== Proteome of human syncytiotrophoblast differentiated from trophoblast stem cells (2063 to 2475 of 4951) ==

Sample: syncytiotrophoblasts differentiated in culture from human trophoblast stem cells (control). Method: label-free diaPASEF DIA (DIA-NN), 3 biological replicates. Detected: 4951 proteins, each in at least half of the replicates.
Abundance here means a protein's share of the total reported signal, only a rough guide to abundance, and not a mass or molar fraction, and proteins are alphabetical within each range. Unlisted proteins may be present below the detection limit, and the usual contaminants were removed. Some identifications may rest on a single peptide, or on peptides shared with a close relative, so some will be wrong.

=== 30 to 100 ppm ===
  AAAS – Aladin [Q9NRG9]
  AAMP – Angio-associated migratory cell protein [Q13685]
  ABHD10 – Palmitoyl-protein thioesterase ABHD10, mitochondrial [Q9NUJ1]
  ABHD12 – Lysophosphatidylserine lipase ABHD12 [Q8N2K0]
  ABR – Active breakpoint cluster region-related protein [Q12979]
  ACACA – Acetyl-CoA carboxylase 1 [Q13085]
  ACSL1 – Long-chain-fatty-acid--CoA ligase 1 [P33121]
  ADAM9 – Disintegrin and metalloproteinase domain-containing protein 9 [Q13443]
  ADGRE5 – Adhesion G protein-coupled receptor E5 [P48960]
  ADPRS – ADP-ribosylhydrolase ARH3 [Q9NX46]
  ALG11 – GDP-Man:Man(3)GlcNAc(2)-PP-Dol alpha-1,2-mannosyltransferase [Q2TAA5]
  ALG2 – Alpha-1,3/1,6-mannosyltransferase ALG2 [Q9H553]
  AMPD2 – AMP deaminase 2 [Q01433]
  AP3S1 – AP-3 complex subunit sigma-1 [Q92572]
  ARGLU1 – Arginine and glutamate-rich protein 1 [Q9NWB6]
  ARHGAP8 – Rho GTPase-activating protein 8 [P85298]
  ARMT1 – Damage-control phosphatase ARMT1 [Q9H993]
  ARPC1A – Actin-related protein 2/3 complex subunit 1A [Q92747]
  ASF1B/ASF1A – Histone chaperone ASF1B [Q9NVP2]
  ATL2 – Atlastin-2 [Q8NHH9]
  ATL3 – Atlastin-3 [Q6DD88]
  ATOX1 – Copper transport protein ATOX1 [O00244]
  ATP13A1 – Endoplasmic reticulum transmembrane helix translocase [Q9HD20]
  AUP1 – Lipid droplet-regulating VLDL assembly factor AUP1 [Q9Y679]
  BABAM1 – BRISC and BRCA1-A complex member 1 [Q9NWV8]
  BAG2 – BAG family molecular chaperone regulator 2 [O95816]
  BAG3 – BAG family molecular chaperone regulator 3 [O95817]
  BPGM – Bisphosphoglycerate mutase [P07738]
  BPNT2 – Golgi-resident adenosine 3',5'-bisphosphate 3'-phosphatase [Q9NX62]
  BRIX1 – Ribosome biogenesis protein BRX1 homolog [Q8TDN6]
  BROX – BRO1 domain-containing protein BROX [Q5VW32]
  BTF3 – Transcription factor BTF3 [P20290]
  C11orf68 – UPF0696 protein C11orf68 [Q9H3H3]
  C3 – Complement C3 [P01024]
  CAB39L – Calcium-binding protein 39-like [Q9H9S4]
  CANT1 – Soluble calcium-activated nucleotidase 1 [Q8WVQ1]
  CASP3 – Caspase-3 [P42574]
  CBFB – Core-binding factor subunit beta [Q13951]
  CBLB – E3 ubiquitin-protein ligase CBL-B [Q13191]
  CBS – Cystathionine beta-synthase [P35520]
  CBX1 – Chromobox protein homolog 1 [P83916]
  CCDC43 – Coiled-coil domain-containing protein 43 [Q96MW1]
  CCDC9 – Coiled-coil domain-containing protein 9 [Q9Y3X0]
  CCNE1 – G1/S-specific cyclin-E1 [P24864]
  CDK11B/CDK11A – Cyclin-dependent kinase 11B [P21127]
  CDKN1A – Cyclin-dependent kinase inhibitor 1 [P38936]
  CEMIP2 – Cell surface hyaluronidase CEMIP2 [Q9UHN6]
  CEP85 – Centrosomal protein of 85 kDa [Q6P2H3]
  CEPT1 – Choline/ethanolaminephosphotransferase 1 [Q9Y6K0]
  CFI – Complement factor I [P05156]
  CHCHD2 – Coiled-coil-helix-coiled-coil-helix domain-containing protein 2 [Q9Y6H1]
  CHERP – Calcium homeostasis endoplasmic reticulum protein [Q8IWX8]
  CHMP6 – Charged multivesicular body protein 6 [Q96FZ7]
  CLCN7 – H(+)/Cl(-) exchange transporter 7 [P51798]
  CLDN4/CLDN3/CLDN9/… – Claudin-4 [O14493]
  CMBL – Carboxymethylenebutenolidase homolog [Q96DG6]
  CNBP – CCHC-type zinc finger nucleic acid binding protein [P62633]
  CNOT1 – CCR4-NOT transcription complex subunit 1 [A5YKK6]
  COA7 – Cytochrome c oxidase assembly factor 7 [Q96BR5]
  COPS5 – COP9 signalosome complex subunit 5 [Q92905]
  COPS7B – COP9 signalosome complex subunit 7b [Q9H9Q2]
  COX7B – Cytochrome c oxidase subunit 7B, mitochondrial [P24311]
  CRTAP – Cartilage-associated protein [O75718]
  CSTF2 – Cleavage stimulation factor subunit 2 [P33240]
  CSTF3 – Cleavage stimulation factor subunit 3 [Q12996]
  CTNNBL1 – Beta-catenin-like protein 1 [Q8WYA6]
  CUL5 – Cullin-5 [Q93034]
  CUTC – Copper homeostasis protein cutC homolog [Q9NTM9]
  CYB5B – Cytochrome b5 type B [O43169]
  DAP3 – Small ribosomal subunit protein mS29 [P51398]
  DCPS – m7GpppX diphosphatase [Q96C86]
  DDI2 – Protein DDI1 homolog 2 [Q5TDH0]
  DDX42 – ATP-dependent RNA helicase DDX42 [Q86XP3]
  DDX50/DDX21 – ATP-dependent RNA helicase DDX50 [Q9BQ39]
  DHDDS – Dehydrodolichyl diphosphate synthase complex subunit DHDDS [Q86SQ9]
  DHRS7B – Dehydrogenase/reductase SDR family member 7B [Q6IAN0]
  DHTKD1 – 2-oxoadipate dehydrogenase complex component E1 [Q96HY7]
  DHX29 – ATP-dependent RNA helicase DHX29 [Q7Z478]
  DLGAP4 – Disks large-associated protein 4 [Q9Y2H0]
  DNAJC10 – DnaJ homolog subfamily C member 10 [Q8IXB1]
  DPAGT1 – UDP-N-acetylglucosamine--dolichyl-phosphate N-acetylglucosaminephosphotransferase [Q9H3H5]
  DPP9 – Dipeptidyl peptidase 9 [Q86TI2]
  DRAP1 – Dr1-associated corepressor [Q14919]
  EBNA1BP2 – Probable rRNA-processing protein EBP2 [Q99848]
  EIF1/EIF1B – Eukaryotic translation initiation factor 1 [P41567]
  EIF2B1 – Translation initiation factor eIF2B subunit alpha [Q14232]
  EIF2B2 – Translation initiation factor eIF2B subunit beta [P49770]
  EIF2B4 – Translation initiation factor eIF2B subunit delta [Q9UI10]
  ELMOD2 – ELMO domain-containing protein 2 [Q8IZ81]
  EMC10 – ER membrane protein complex subunit 10 [Q5UCC4]
  EMC7 – Endoplasmic reticulum membrane protein complex subunit 7 [Q9NPA0]
  ENDOD1 – Endonuclease domain-containing 1 protein [O94919]
  ENY2 – Transcription and mRNA export factor ENY2 [Q9NPA8]
  EPN1 – Epsin-1 [Q9Y6I3]
  EPS15 – Epidermal growth factor receptor substrate 15 [P42566]
  EPS15L1 – Epidermal growth factor receptor substrate 15-like 1 [Q9UBC2]
  ERVFRD-1 – Syncytin-2 [P60508]
  ESRP2 – Epithelial splicing regulatory protein 2 [Q9H6T0]
  EXOC4 – Exocyst complex component 4 [Q96A65]
  EXOC7 – Exocyst complex component 7 [Q9UPT5]
  EXOC8 – Exocyst complex component 8 [Q8IYI6]
  EXOSC4 – Exosome complex component RRP41 [Q9NPD3]
  FAM107B – Protein FAM107B [Q9H098]
  FAM169A – Soluble lamin-associated protein of 75 kDa [Q9Y6X4]
  FAM83H – Protein FAM83H [Q6ZRV2]
  FHIP2A – FHF complex subunit HOOK interacting protein 2A [Q5W0V3]
  FHL2 – Four and a half LIM domains protein 2 [Q14192]
  FKBP10 – Peptidyl-prolyl cis-trans isomerase FKBP10 [Q96AY3]
  FLII – Protein flightless-1 homolog [Q13045]
  FURIN – Furin [P09958]
  GABARAP – Gamma-aminobutyric acid receptor-associated protein [O95166]
  GAK – Cyclin-G-associated kinase [O14976]
  GCLM – Glutamate--cysteine ligase regulatory subunit [P48507]
  GGPS1 – Geranylgeranyl pyrophosphate synthase [O95749]
  GIGYF2 – GRB10-interacting GYF protein 2 [Q6Y7W6]
  GLB1 – Beta-galactosidase [P16278]
  GMFG/GMFB – Glia maturation factor gamma [O60234]
  GNA13 – Guanine nucleotide-binding protein subunit alpha-13 [Q14344]
  GNPNAT1 – Glucosamine 6-phosphate N-acetyltransferase [Q96EK6]
  GOLGA4 – Golgin subfamily A member 4 [Q13439]
  GOLM2 – Protein GOLM2 [Q6P4E1]
  GPR32 – Probable G-protein coupled receptor 32 [O75388]
  GPT/GPT2 – Alanine aminotransferase 1 [P24298]
  GTF2I – General transcription factor II-I [P78347]
  GTPBP4 – GTP-binding protein 4 [Q9BZE4]
  H3-7 – Histone H3-7 [Q5TEC6]
  HCCS – Holocytochrome c-type synthase [P53701]
  HDGFL2 – Hepatoma-derived growth factor-related protein 2 [Q7Z4V5]
  HEATR1 – HEAT repeat-containing protein 1 [Q9H583]
  HECTD1 – E3 ubiquitin-protein ligase HECTD1 [Q9ULT8]
  HID1 – Protein HID1 [Q8IV36]
  HIP1R – Huntingtin-interacting protein 1-related protein [O75146]
  HMGCS2/HMGCS1 – Hydroxymethylglutaryl-CoA synthase, mitochondrial [P54868]
  HPGD – 15-hydroxyprostaglandin dehydrogenase [NAD(+)] [P15428]
  HSPA4L – Heat shock 70 kDa protein 4L [O95757]
  IGBP1 – Immunoglobulin-binding protein 1 [P78318]
  IGSF8 – Immunoglobulin superfamily member 8 [Q969P0]
  IL1RAP – Interleukin-1 receptor accessory protein [Q9NPH3]
  ILK – Scaffold protein ILK [Q13418]
  ILKAP – Integrin-linked kinase-associated serine/threonine phosphatase 2C [Q9H0C8]
  ILVBL – 2-hydroxyacyl-CoA lyase 2 [A1L0T0]
  INPPL1 – Phosphatidylinositol 3,4,5-trisphosphate 5-phosphatase 2 [O15357]
  IPO9 – Importin-9 [Q96P70]
  IRGQ – Immunity-related GTPase family Q protein [Q8WZA9]
  ITCH – E3 ubiquitin-protein ligase Itchy homolog [Q96J02]
  ITM2B – Integral membrane protein 2B [Q9Y287]
  JMJD6 – Bifunctional arginine demethylase and lysyl-hydroxylase JMJD6 [Q6NYC1]
  KHK – Ketohexokinase [P50053]
  KIAA1217 – Sickle tail protein homolog [Q5T5P2]
  KIAA1671 – Uncharacterized protein KIAA1671 [Q9BY89]
  KIAA2013 – Uncharacterized protein KIAA2013 [Q8IYS2]
  KIF1C/KIF1B/KIF1A – Kinesin-like protein KIF1C [O43896]
  KLC1/KLC2 – Kinesin light chain 1 [Q07866]
  KRTCAP2 – Dolichyl-diphosphooligosaccharide--protein glycosyltransferase subunit KCP2 [Q8N6L1]
  L1TD1 – LINE-1 type transposase domain-containing protein 1 [Q5T7N2]
  LAMA5 – Laminin subunit alpha-5 [O15230]
  LARP1 – La-related protein 1 [Q6PKG0]
  LARP4 – La-related protein 4 [Q71RC2]
  LAS1L – Ribosomal biogenesis protein LAS1L [Q9Y4W2]
  LEMD2 – LEM domain-containing protein 2 [Q8NC56]
  LIN28A – Protein lin-28 homolog A [Q9H9Z2]
  LMF2 – Lipase maturation factor 2 [Q9BU23]
  LNPK – Endoplasmic reticulum junction formation protein lunapark [Q9C0E8]
  LPCAT3 – Lysophospholipid acyltransferase 5 [Q6P1A2]
  LSG1 – Large subunit GTPase 1 homolog [Q9H089]
  LSS – Lanosterol synthase [P48449]
  LYRM4 – LYR motif-containing protein 4 [Q9HD34]
  LYZ – Lysozyme C [P61626]
  LZIC – Protein LZIC [Q8WZA0]
  MAL2 – Protein MAL2 [Q969L2]
  MAP1S – Microtubule-associated protein 1S [Q66K74]
  MAP3K4 – Mitogen-activated protein kinase kinase kinase 4 [Q9Y6R4]
  MAP7 – Ensconsin [Q14244]
  MARK3/MARK2/MARK4/… – MAP/microtubule affinity-regulating kinase 3 [P27448]
  MAT2B – Methionine adenosyltransferase 2 subunit beta [Q9NZL9]
  MAVS – Mitochondrial antiviral-signaling protein [Q7Z434]
  MEMO1 – Protein MEMO1 [Q9Y316]
  METAP1 – Methionine aminopeptidase 1 [P53582]
  MICALL1 – MICAL-like protein 1 [Q8N3F8]
  MICALL2 – MICAL-like protein 2 [Q8IY33]
  MIX23 – Protein MIX23 [Q4VC31]
  MPST – 3-mercaptopyruvate sulfurtransferase [P25325]
  MRPL11 – Large ribosomal subunit protein uL11m [Q9Y3B7]
  MRPL17 – Large ribosomal subunit protein bL17m [Q9NRX2]
  MRPL23 – Large ribosomal subunit protein uL23m [Q16540]
  MRPL27 – Large ribosomal subunit protein bL27m [Q9P0M9]
  MRPL43 – Large ribosomal subunit protein mL43 [Q8N983]
  MRPL44 – Large ribosomal subunit protein mL44 [Q9H9J2]
  MRPL45 – Large ribosomal subunit protein mL45 [Q9BRJ2]
  MRPL46 – Large ribosomal subunit protein mL46 [Q9H2W6]
  MRPL47 – Large ribosomal subunit protein uL29m [Q9HD33]
  MRPL53 – Large ribosomal subunit protein mL53 [Q96EL3]
  MRPL9 – Large ribosomal subunit protein bL9m [Q9BYD2]
  MRPS10 – Small ribosomal subunit protein uS10m [P82664]
  MRPS18B – Small ribosomal subunit protein mS40 [Q9Y676]
  MRPS24 – Small ribosomal subunit protein uS3m [Q96EL2]
  MRPS31 – Small ribosomal subunit protein mS31 [Q92665]
  MRPS34 – Small ribosomal subunit protein mS34 [P82930]
  MRPS5 – Small ribosomal subunit protein uS5m [P82675]
  MRPS6 – Small ribosomal subunit protein bS6m [P82932]
  MSMO1 – Methylsterol monooxygenase 1 [Q15800]
  MT-ND4 – NADH-ubiquinone oxidoreductase chain 4 [P03905]
  MTX1 – Metaxin-1 [Q13505]
  MYH14 – Myosin-14 [Q7Z406]
  MYL9 – Myosin regulatory light polypeptide 9 [P24844]
  MYO1D – Unconventional myosin-Id [O94832]
  NAA20 – N-alpha-acetyltransferase 20 [P61599]
  NAA25 – N-alpha-acetyltransferase 25, NatB auxiliary subunit [Q14CX7]
  NCK1 – SH2/SH3 adapter protein NCK1 [P16333]
  NDRG3 – Protein NDRG3 [Q9UGV2]
  NDUFA2 – NADH dehydrogenase [ubiquinone] 1 alpha subcomplex subunit 2 [O43678]
  NDUFA9 – NADH dehydrogenase [ubiquinone] 1 alpha subcomplex subunit 9, mitochondrial [Q16795]
  NDUFAF2 – NADH dehydrogenase [ubiquinone] 1 alpha subcomplex assembly factor 2 [Q8N183]
  NDUFB8 – NADH dehydrogenase [ubiquinone] 1 beta subcomplex subunit 8, mitochondrial [O95169]
  NDUFC2 – NADH dehydrogenase [ubiquinone] 1 subunit C2 [O95298]
  NDUFS5 – NADH dehydrogenase [ubiquinone] iron-sulfur protein 5 [O43920]
  NDUFS7 – NADH dehydrogenase [ubiquinone] iron-sulfur protein 7, mitochondrial [O75251]
  NDUFV2 – NADH dehydrogenase [ubiquinone] flavoprotein 2, mitochondrial [P19404]
  NECTIN2 – Nectin-2 [Q92692]
  NECTIN3 – Nectin-3 [Q9NQS3]
  NIP7 – 60S ribosome subunit biogenesis protein NIP7 homolog [Q9Y221]
  NKRF – NF-kappa-B-repressing factor [O15226]
  NPTN – Neuroplastin [Q9Y639]
  NRBF2 – Nuclear receptor-binding factor 2 [Q96F24]
  NUMB – Protein numb homolog [P49757]
  NUP153 – Nuclear pore complex protein Nup153 [P49790]
  NUP155 – Nuclear pore complex protein Nup155 [O75694]
  NUP210 – Nuclear pore membrane glycoprotein 210 [Q8TEM1]
  NUP214 – Nuclear pore complex protein Nup214 [P35658]
  NUP88 – Nuclear pore complex protein Nup88 [Q99567]
  NXF1 – Nuclear RNA export factor 1 [Q9UBU9]
  NXN – Nucleoredoxin [Q6DKJ4]
  ODR4 – Protein odr-4 homolog [Q5SWX8]
  OGA – Protein O-GlcNAcase [O60502]
  OGFR – Opioid growth factor receptor [Q9NZT2]
  OPA1 – Dynamin-like GTPase OPA1, mitochondrial [O60313]
  OPA3 – Optic atrophy 3 protein [Q9H6K4]
  OSBPL2 – Oxysterol-binding protein-related protein 2 [Q9H1P3]
  OXSR1 – Serine/threonine-protein kinase OSR1 [O95747]
  PACSIN3 – Protein kinase C and casein kinase substrate in neurons protein 3 [Q9UKS6]
  PAPSS1 – Bifunctional 3'-phosphoadenosine 5'-phosphosulfate synthase 1 [O43252]
  PCBD1 – Pterin-4-alpha-carbinolamine dehydratase [P61457]
  PCYT1A – Choline-phosphate cytidylyltransferase A [P49585]
  PCYT2 – Ethanolamine-phosphate cytidylyltransferase [Q99447]
  PDCD4 – Programmed cell death protein 4 [Q53EL6]
  PDE12 – 2',5'-phosphodiesterase 12 [Q6L8Q7]
  PDF – Peptide deformylase, mitochondrial [Q9HBH1]
  PELO – Protein pelota homolog [Q9BRX2]
  PERP – p53 apoptosis effector related to PMP-22 [Q96FX8]
  PEX14 – Peroxisomal membrane protein PEX14 [O75381]
  PFDN5 – Prefoldin subunit 5 [Q99471]
  PHLDB2 – Pleckstrin homology-like domain family B member 2 [Q86SQ0]
  PIK3C2A – Phosphatidylinositol 4-phosphate 3-kinase C2 domain-containing subunit alpha [O00443]
  PITPNA – Phosphatidylinositol transfer protein alpha isoform [Q00169]
  PKP3 – Plakophilin-3 [Q9Y446]
  PLEKHA6 – Pleckstrin homology domain-containing family A member 6 [Q9Y2H5]
  PLP2 – Proteolipid protein 2 [Q04941]
  PLPP3 – Phospholipid phosphatase 3 [O14495]
  PMVK – Phosphomevalonate kinase [Q15126]
  POLDIP2 – Polymerase delta-interacting protein 2 [Q9Y2S7]
  POLR2H – DNA-directed RNA polymerases I, II, and III subunit RPABC3 [P52434]
  PON2 – Serum paraoxonase/arylesterase 2 [Q15165]
  PPFIBP1 – Liprin-beta-1 [Q86W92]
  PPIG – Peptidyl-prolyl cis-trans isomerase G [Q13427]
  PPM1A – Protein phosphatase 1A [P35813]
  PPP2CA – Serine/threonine-protein phosphatase 2A catalytic subunit alpha isoform [P67775]
  PPP2R5C/PPP2R5D – Serine/threonine-protein phosphatase 2A 56 kDa regulatory subunit gamma isoform [Q13362]
  PPP2R5D – Serine/threonine-protein phosphatase 2A 56 kDa regulatory subunit delta isoform [Q14738]
  PPP4R3A – Serine/threonine-protein phosphatase 4 regulatory subunit 3A [Q6IN85]
  PPP6C – Serine/threonine-protein phosphatase 6 catalytic subunit [O00743]
  PPT1 – Palmitoyl-protein thioesterase 1 [P50897]
  PPWD1 – Peptidylprolyl isomerase domain and WD repeat-containing protein 1 [Q96BP3]
  PRKACA/PRKACB – cAMP-dependent protein kinase catalytic subunit alpha [P17612]
  PRKAG1/PRKAG2 – 5'-AMP-activated protein kinase subunit gamma-1 [P54619]
  PROCR – Endothelial protein C receptor [Q9UNN8]
  PRPF31 – U4/U6 small nuclear ribonucleoprotein Prp31 [Q8WWY3]
  PRPS2/PRPS1L1/PRPS1 – Ribose-phosphate pyrophosphokinase 2 [P11908]
  PRSS8 – Prostasin [Q16651]
  PRX – Periaxin [Q9BXM0]
  PRXL2A – Peroxiredoxin-like 2A [Q9BRX8]
  PSG2/PSG3/PSG11 – Pregnancy-specific beta-1-glycoprotein 2 [P11465]
  PSG9/PSG6/PSG5/… – Pregnancy-specific beta-1-glycoprotein 9 [Q00887]
  PSME4 – Proteasome activator complex subunit 4 [Q14997]
  PSMF1 – Proteasome inhibitor PI31 subunit [Q92530]
  PSMG1 – Proteasome assembly chaperone 1 [O95456]
  PSMG2 – Proteasome assembly chaperone 2 [Q969U7]
  PTCD3 – Small ribosomal subunit protein mS39 [Q96EY7]
  PTP4A1 – Protein tyrosine phosphatase type IVA 1 [Q93096]
  PTS – 6-pyruvoyl tetrahydrobiopterin synthase [Q03393]
  PUM1 – Pumilio homolog 1 [Q14671]
  PURA – Transcriptional activator protein Pur-alpha [Q00577]
  PUS1 – Pseudouridylate synthase 1 homolog [Q9Y606]
  PUS7 – Pseudouridylate synthase 7 homolog [Q96PZ0]
  PXDN – Peroxidasin homolog [Q92626]
  QRICH1 – Transcriptional regulator QRICH1 [Q2TAL8]
  RAB8B – Ras-related protein Rab-8B [Q92930]
  RAD50 – DNA repair protein RAD50 [Q92878]
  RAE1 – mRNA export factor RAE1 [P78406]
  RAF1/ARAF/BRAF – RAF proto-oncogene serine/threonine-protein kinase [P04049]
  RANBP3 – Ran-binding protein 3 [Q9H6Z4]
  RBM17 – Splicing factor 45 [Q96I25]
  RBM24/RBM38 – RNA-binding protein 24 [Q9BX46]
  RBMX/RBMXL1 – RNA-binding motif protein, X chromosome [P38159]
  REEP3 – Receptor expression-enhancing protein 3 [Q6NUK4]
  RELA – Transcription factor p65 [Q04206]
  RFC2 – Replication factor C subunit 2 [P35250]
  RFC5 – Replication factor C subunit 5 [P40937]
  RIC8A – Chaperone Ric-8A [Q9NPQ8]
  RNF185 – E3 ubiquitin-protein ligase RNF185 [Q96GF1]
  RPL37 – Large ribosomal subunit protein eL37 [P61927]
  RPS6KA5/RPS6KA4 – Ribosomal protein S6 kinase alpha-5 [O75582]
  RRAGB/RRAGA – Ras-related GTP-binding protein B [Q5VZM2]
  RRAS2 – Ras-related protein R-Ras2 [P62070]
  RRM2/RRM2B – Ribonucleoside-diphosphate reductase subunit M2 [P31350]
  RTN2 – Reticulon-2 [O75298]
  SACM1L – Phosphatidylinositol-3-phosphatase SAC1 [Q9NTJ5]
  SAFB – Scaffold attachment factor B1 [Q15424]
  SAFB2/SAFB – Scaffold attachment factor B2 [Q14151]
  SARS2 – Serine--tRNA ligase, mitochondrial [Q9NP81]
  SCRIB – Protein scribble homolog [Q14160]
  SDF4 – 45 kDa calcium-binding protein [Q9BRK5]
  SDHD – Succinate dehydrogenase [ubiquinone] cytochrome b small subunit, mitochondrial [O14521]
  SEH1L – Nucleoporin SEH1 [Q96EE3]
  SEL1L – Protein sel-1 homolog 1 [Q9UBV2]
  SELENOF – Selenoprotein F [O60613]
  SELENOS – Selenoprotein S [Q9BQE4]
  SEPTIN8 – Septin-8 [Q92599]
  SHMT1 – Serine hydroxymethyltransferase, cytosolic [P34896]
  SIL1 – Nucleotide exchange factor SIL1 [Q9H173]
  SLC12A5/SLC12A6/SLC12A4 – Solute carrier family 12 member 5 [Q9H2X9]
  SLC12A6/SLC12A4 – Solute carrier family 12 member 6 [Q9UHW9]
  SLC33A1 – Acetyl-coenzyme A transporter 1 [O00400]
  SLC35F6 – Solute carrier family 35 member F6 [Q8N357]
  SLC38A2 – Sodium-coupled neutral amino acid symporter 2 [Q96QD8]
  SMARCA2/SMARCA4 – SWI/SNF-related matrix-associated actin-dependent regulator of chromatin subfamily A member 2 [P51531]
  SMARCA5/SMARCA1 – SWI/SNF-related matrix-associated actin-dependent regulator of chromatin subfamily A member 5 [O60264]
  SMARCC1 – SWI/SNF complex subunit SMARCC1 [Q92922]
  SMARCC2/SMARCC1 – SWI/SNF complex subunit SMARCC2 [Q8TAQ2]
  SMARCD2 – SWI/SNF-related matrix-associated actin-dependent regulator of chromatin subfamily D member 2 [Q92925]
  SMCHD1 – Structural maintenance of chromosomes flexible hinge domain-containing protein 1 [A6NHR9]
  SMIM20 – Small integral membrane protein 20 [Q8N5G0]
  SNRNP40 – U5 small nuclear ribonucleoprotein 40 kDa protein [Q96DI7]
  SNX8 – Sorting nexin-8 [Q9Y5X2]
  SON – Protein SON [P18583]
  SORBS1 – Sorbin and SH3 domain-containing protein 1 [Q9BX66]
  SPRYD7 – SPRY domain-containing protein 7 [Q5W111]
  SRC – Proto-oncogene tyrosine-protein kinase Src [P12931]
  SRP19 – Signal recognition particle 19 kDa protein [P09132]
  SRSF11 – Serine/arginine-rich splicing factor 11 [Q05519]
  ST3GAL1 – CMP-N-acetylneuraminate-beta-galactosamide-alpha-2,3-sialyltransferase 1 [Q11201]
  STK26/STK24 – Serine/threonine-protein kinase 26 [Q9P289]
  STOM – Stomatin [P27105]
  STRN/STRN3/STRN4 – Striatin [O43815]
  STUB1 – E3 ubiquitin-protein ligase CHIP [Q9UNE7]
  STXBP3 – Syntaxin-binding protein 3 [O00186]
  SUCLG2 – Succinate--CoA ligase [GDP-forming] subunit beta, mitochondrial [Q96I99]
  SUPT16H – FACT complex subunit SPT16 [Q9Y5B9]
  SUPT6H – Transcription elongation factor SPT6 [Q7KZ85]
  SYNE2 – Nesprin-2 [Q8WXH0]
  SYNJ1 – Synaptojanin-1 [O43426]
  SYNPO – Synaptopodin [Q8N3V7]
  TBL2 – Transducin beta-like protein 2 [Q9Y4P3]
  TCEA1 – Transcription elongation factor A protein 1 [P23193]
  TDRP – Testis development-related protein [Q86YL5]
  TEX264 – Testis-expressed protein 264 [Q9Y6I9]
  TFAP2C – Transcription factor AP-2 gamma [Q92754]
  TGFBR3 – Transforming growth factor beta receptor type 3 [Q03167]
  TGOLN2 – Trans-Golgi network integral membrane protein 2 [O43493]
  TIPRL – TIP41-like protein [O75663]
  TMEM106B – Transmembrane protein 106B [Q9NUM4]
  TMEM11 – Transmembrane protein 11, mitochondrial [P17152]
  TMEM63A – Mechanosensitive cation channel TMEM63A [O94886]
  TMEM87A – Transmembrane protein 87A [Q8NBN3]
  TMT1A – Thiol S-methyltransferase TMT1A [Q9H8H3]
  TMX3 – Protein disulfide-isomerase TMX3 [Q96JJ7]
  TNFAIP2 – Tumor necrosis factor alpha-induced protein 2 [Q03169]
  TNS2/TNS3/TNS1 – Tensin-2 [Q63HR2]
  TOMM22 – Mitochondrial import receptor subunit TOM22 homolog [Q9NS69]
  TOMM34 – Mitochondrial import receptor subunit TOM34 [Q15785]
  TOMM5 – Mitochondrial import receptor subunit TOM5 homolog [Q8N4H5]
  TRA2B – Transformer-2 protein homolog beta [P62995]
  TRIM33 – E3 ubiquitin-protein ligase TRIM33 [Q9UPN9]
  TRIP6 – Thyroid receptor-interacting protein 6 [Q15654]
  TRNT1 – CCA tRNA nucleotidyltransferase 1, mitochondrial [Q96Q11]
  TSFM – Elongation factor Ts, mitochondrial [P43897]
  TSN – Translin [Q15631]
  TSTD1 – Thiosulfate:glutathione sulfurtransferase [Q8NFU3]
  TXLNA – Alpha-taxilin [P40222]
  TYRO3 – Tyrosine-protein kinase receptor TYRO3 [Q06418]
  U2AF1/U2AF1L4 – Splicing factor U2AF 35 kDa subunit [Q01081]
  UBAP2L – Ubiquitin-associated protein 2-like [Q14157]
  UBE2G1 – Ubiquitin-conjugating enzyme E2 G1 [P62253]
  UBE2J1 – Ubiquitin-conjugating enzyme E2 J1 [Q9Y385]
  UBE3A – Ubiquitin-protein ligase E3A [Q05086]
  UBIAD1 – UbiA prenyltransferase domain-containing protein 1 [Q9Y5Z9]
  UBL4A – Ubiquitin-like protein 4A [P11441]
  UBQLN2/UBQLN1 – Ubiquilin-2 [Q9UHD9]
  UBQLN4/UBQLN2/UBQLN1 – Ubiquilin-4 [Q9NRR5]
  UQCRH – Cytochrome b-c1 complex subunit 6, mitochondrial [P07919]
  USP4/USP15 – Ubiquitin carboxyl-terminal hydrolase 4 [Q13107]
  USP8 – Ubiquitin carboxyl-terminal hydrolase 8 [P40818]
  USP9Y/USP9X – Ubiquitin carboxyl-terminal hydrolase 9Y [O00507]
  VPS36 – Vacuolar protein-sorting-associated protein 36 [Q86VN1]
  VPS45 – Vacuolar protein sorting-associated protein 45 [Q9NRW7]
  VPS4A – Vacuolar protein sorting-associated protein 4A [Q9UN37]
  WASL – Actin nucleation-promoting factor WASL [O00401]
  WBP11 – WW domain-binding protein 11 [Q9Y2W2]
  WBP2 – WW domain-binding protein 2 [Q969T9]
  WDR43 – WD repeat-containing protein 43 [Q15061]
  XPO5 – Exportin-5 [Q9HAV4]
  XRN2 – 5'-3' exoribonuclease 2 [Q9H0D6]
  YIF1B – Protein YIF1B [Q5BJH7]
  YIPF5 – Protein YIPF5 [Q969M3]